PCOLCE – Procollagen C-endopeptidase enhancer 1, Macaca mulatta

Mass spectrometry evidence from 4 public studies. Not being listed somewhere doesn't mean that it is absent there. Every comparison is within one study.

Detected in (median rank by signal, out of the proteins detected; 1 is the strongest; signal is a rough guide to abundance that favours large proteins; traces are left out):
- cerebrospinal fluid | no. 51 of 750 (1 study)
- aqueous humor | no. 110 of 170 (1 study)
- uterus | no. 670 of 4800 (1 study)
- carotid artery | no. 660 of 4500 (1 study)
- skin of back | no. 990 of 5300 (1 study)
- ovary | no. 940 of 4400 (1 study)
- femoral artery | no. 870 of 3500 (1 study)
- facial skin | no. 880 of 3400 (1 study)
- aortic arch | no. 1200 of 4800 (1 study)
- femoral vein | no. 1200 of 3300 (1 study)
- fallopian tube | no. 2600 of 6400 (1 study)
- cecum | no. 2700 of 6500 (1 study)
- stomach | no. 3300 of 6600 (1 study)
- ileocecum | no. 3000 of 5300 (1 study)
- lung | no. 3400 of 6200 (1 study)
- thyroid gland | no. 3100 of 5000 (1 study)
- adrenal gland | no. 3900 of 7100 (1 study)
- kidney | no. 3800 of 5900 (1 study)
- pituitary gland | no. 4300 of 7200 (1 study)

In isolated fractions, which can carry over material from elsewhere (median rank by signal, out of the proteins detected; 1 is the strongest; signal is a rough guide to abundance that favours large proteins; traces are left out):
- amniotic fluid, depleted of abundant proteins | no. 63 of 1300 (1 study)

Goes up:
- aortic arch of female rhesus macaques; elderly (23-27 years) vs juvenile (3 years): 2.5x (n=4)
- aortic arch of female rhesus macaques; elderly (23-27 years) vs young adult (7-8 years): 2.4x (n=4)

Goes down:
- albumin-depleted amniotic fluid from pregnant rhesus macaques; gestation day 110 vs day 85: 1.4x (n=7)
- albumin-depleted amniotic fluid from pregnant rhesus macaques; gestation day 135 vs day 85: 1.6x (n=7)